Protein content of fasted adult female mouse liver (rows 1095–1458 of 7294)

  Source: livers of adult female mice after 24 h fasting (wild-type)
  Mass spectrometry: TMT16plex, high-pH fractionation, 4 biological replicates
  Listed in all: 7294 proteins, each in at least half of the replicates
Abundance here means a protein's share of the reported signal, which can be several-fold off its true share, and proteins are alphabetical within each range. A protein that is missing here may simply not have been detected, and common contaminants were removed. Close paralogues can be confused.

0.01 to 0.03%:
  Abca1
  Abca8b
  Abcb7
  Abcf2
  Abhd16a
  Abhd2
  Abhd6
  Acbd5
  Acot13
  Acot2
  Acp1
  Acsf3
  Adsl
  Adss1
  Adss2
  Afm
  Agpat2
  Agrn
  Ahsa1
  Akap13
  Aldh1a7
  Aldoa
  Anxa11
  Ap2b1
  Apex1
  Apool
  Arf6
  Arfgap2
  Arpc1a
  Arpc1b
  Arpc3
  Ascc3
  Atg7
  Atl3
  Atp6v1b2
  Atp6v1h
  Auh
  Bag3
  Baiap2l1
  Baz1b
  Bckdhb
  Bcl2l13
  Bsg
  Cacybp
  Cad
  Capn2
  Caprin1
  Capzb
  Cbx3
  Ccar2
  Ccdc22
  Ccdc93
  Cdc37
  Cdk5rap3
  Cdv3
  Cenpv
  Ces2g
  Ces3b
  Cfi
  Cgnl1
  Chchd3
  Chil3
  Chordc1
  Cisd1
  Clmn
  Clpp
  Clu
  Cmpk1
  Coasy
  Col18a1
  Cops2
  Cops5
  Coro1a
  Coro1b
  Cox5b
  Cox6b1
  Cpped1
  Cul5
  Cyc1
  Cyp17a1
  Cyp2b10
  Cyp2d10
  Cyp2d22
  Cyp39a1
  Cyp4f14
  Cyp51a1
  Dcxr
  Ddi2
  Ddx19a
  Dennd4c
  Dera
  Dhrs11
  Dnajb11
  Dnajb4
  Dnajc7
  Dpp9
  Efl1
  Eif3e
  Eif3l
  Eif4a2
  Eif4a3
  Eif4h
  Epb42
  Eps15l1
  Erlin2
  Ero1a
  Erp44
  Esyt1
  Esyt2
  Etnppl
  Fads2
  Fahd1
  Fdxr
  Fermt3
  Fkbp15
  Fkbp8
  Flot2
  Fmo2
  Fmo4
  Fndc3a
  Ftl1
  Fus
  G3bp1
  G3bp2
  G6pdx
  Gapvd1
  Gck
  Gdi1
  Gfus
  Gnai2
  Gnb1
  Gnpnat1
  Golga4
  Gpld1
  Gsdmd
  Gstm6
  Gstm7
  Gstt2
  Gusb
  H1-0
  H1-3
  H2-D1
  Hbs1l
  Hcfc1
  Hdac1
  Hk1
  Hmgn5
  Hnrnph1
  Hnrnpll
  Hnrnpr
  Hp
  Hsd17b13
  Hsd17b6
  Hsd17b8
  Htatip2
  Ifi47
  Igha
  Ilk
  Ilvbl
  Insr
  Ipo7
  Isoc1
  Itsn1
  Kif21a
  Kng1
  L2hgdh
  Lamc1
  Lasp1
  Ldlr
  Lpin1
  Lrrfip1
  Ltf
  Lypla1
  Man1a1
  Manf
  Map2k2
  Mapk1
  Mavs
  Mocos
  Mocs1
  Mon2
  Mprip
  Mrpl37
  Mtap
  Mydgf
  Myo1d
  Naa15
  Naa50
  Naca
  Naga
  Nags
  Naxd
  Nbas
  Nceh1
  Ndufa6
  Ndufa7
  Ndufa8
  Nherf1
  Nipsnap1
  Nipsnap3b
  Nln
  Nmt1
  Nop58
  Npc2
  Nploc4
  Nrdc
  Nudcd1
  Nudt12
  Nudt19
  Nup205
  Ociad1
  Osbp
  Oxsm
  Oxsr1
  Pacsin3
  Parva
  Pcbd2
  Pcbp1
  Pcdh1
  Pdcd11
  Pdcd4
  Pdia6
  Pdk1
  Pdk4
  Pds5a
  Pds5b
  Pdxdc1
  Pdxk
  Pepd
  Pfkfb1
  Pgm2
  Pgm3
  Phkb
  Pigr
  Pik3ap1
  Pitpna
  Pitpnb
  Plin5
  Plpbp
  Pmpcb
  Pnpt1
  Poldip2
  Polr2a
  Pon1
  Ppfibp2
  Ppm1a
  Ppp1ca
  Ppp1r21
  Ppp1r7
  Ppp2ca
  Ppp5c
  Ppp6r3
  Prdx3
  Prkar2a
  Prpf40a
  Prpf6
  Prxl2a
  Psma2
  Psma3
  Psma4
  Psma7
  Psmb3
  Psmb8
  Psmd4
  Ptges2
  Ptgr3
  Ptpn23
  Ptpn6
  Puf60
  Pura
  Pycr3
  Rab14
  Rac1/Rac3
  Ran
  Rbm14
  Rbm47
  Rbmxl1
  Rpl17
  Rpl18a
  Rpl23
  Rpl27
  Rpl28
  Rpl30
  Rpl7a
  Rpl9
  Rplp2
  Rps12
  Rps16
  Rps18
  Rps24
  Rsu1
  Rtn4ip1
  Ruvbl2
  Sbds
  Scly
  Scrib
  Scrn3
  Scyl2
  Sec13
  Sephs2
  Sepsecs
  Septin11
  Septin7
  Serpinb1a
  Sf3a3
  Sfxn1
  Shtn1
  Skic3
  Slc22a26
  Slc25a1
  Slc25a22
  Slc25a42
  Slc26a1
  Slco1a1
  Smarcc2
  Sorbs1
  Spcs2
  Stard10
  Stat5a
  Stau1
  Steap4
  Stt3a
  Supt16h
  Supt5h
  Taf15
  Taok3
  Tardbp
  Tat
  Tcerg1
  Tdo2
  Tmed7
  Tmod3
  Tnc
  Tns2
  Tor1aip1
  Tpm4
  Tpt1
  Trappc8
  Tubb2a/Tubb2b
  Tut7
  Twf1
  Txnl1
  Uba2
  Ube2n
  Ube3a
  Ube4a
  Ubr2
  Ugt1a2
  Ugt1a6
  Ugt3a1
  Umps
  Urod
  Usp7
  Vat1
  Vps13a
  Vps35l
  Wars1
  Washc5
  Xpnpep1
  Ybx1
  Yme1l1
  Zc3hav1
  Zmpste24
  Znfx1